Title: Anionic metabolites in feces of germ-free C57BL/6 mice colonized with Bacteroides acidifaciens

Germ-free C57BL/6 mice were given a single gut bacterium, Bacteroides acidifaciens, by gavage. Bacteroides are Gram-negative anaerobes that ferment dietary and host glycans. Freeze-dried feces were analysed by capillary electrophoresis time-of-flight mass spectrometry, in a panel covering mainly carboxylic acids, sugar phosphates and nucleotides.

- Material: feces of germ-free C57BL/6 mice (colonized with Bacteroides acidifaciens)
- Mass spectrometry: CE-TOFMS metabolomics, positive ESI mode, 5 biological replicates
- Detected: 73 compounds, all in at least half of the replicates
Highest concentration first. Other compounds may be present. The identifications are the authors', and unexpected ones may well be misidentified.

name	detected_in
Succinic acid	5/5
Citric acid	5/5
Lactic acid	5/5
Gluconic acid	5/5
3-Phenylpropionic acid	5/5
Malic acid	5/5
2-Oxoglutaric acid	4/5
Quinic acid	5/5
Shikimic acid	5/5
Phenyllactic acid	5/5
3-(2-Hydroxyphenyl)propanoic acid	5/5
Threonic acid	5/5
cis-Aconitic acid	5/5
5-Oxoproline	5/5
Glyceric acid	5/5
Taurocholic acid	5/5
Uric acid	5/5
2-Hydroxyglutaric acid	5/5
Fumaric acid	5/5
Isethionic acid	5/5
N-Acetyl-beta-alanine	5/5
3-Hydroxy-3-methylglutaric acid	5/5
Malonic acid	5/5
3-Ureidopropionic acid	4/5
Glutaric acid	5/5
Glucaric acid	5/5
Isocitric acid	5/5
Cholic acid	4/5
Ferulic acid	5/5
Mucic acid	5/5
Pyruvic acid	3/5
Orotic acid	5/5
2-Hydroxypentanoic acid	5/5
Glycerol 3-phosphate	5/5
Glucose 6-phosphate	5/5
3-Hydroxybutyric acid	5/5
N-Acetylaspartic acid	5/5
Citramalic acid	5/5
N-Acetylglutamic acid	5/5
Adipic acid	5/5
2-Oxoadipic acid	4/5
trans-Aconitic acid	4/5
S-Sulfocysteine	5/5
Cysteic acid	5/5
Levulinic acid	5/5
Methyl sulfate	5/5
Isovaleric acid	5/5
Gentisic acid	5/5
Indoxyl sulfate	3/5
Pimelic acid	5/5
Hippuric acid	3/5
Azelaic acid	5/5
Sedoheptulose 7-phosphate	5/5
N-Acetylglucosamine 6-phosphate	5/5
Quinolinic acid	5/5
4-Acetylbutyric acid	5/5
UMP	5/5
Citraconic acid	5/5
3-Phosphoglyceric acid	5/5
Fructose 6-phosphate	4/5
Itaconic acid	5/5
Carbamoylaspartic acid	5/5
Acetyl-CoA	5/5
ADP	5/5
O-Phosphoserine	3/5
Valeric acid	3/5
UDP	5/5
2-Oxoisovaleric acid	3/5
CMP	5/5
2-Isopropylmalic acid	5/5
2-Hydroxybutyric acid	3/5
2-Hydroxyisobutyric acid	3/5
Sebacic acid	5/5

Succinic acid tops the list, which fits Bacteroides, whose fermentation ends by reducing fumarate to succinate. Cholic acid is detected alongside taurocholic acid, consistent with bile salt deconjugation by the colonizing bacterium.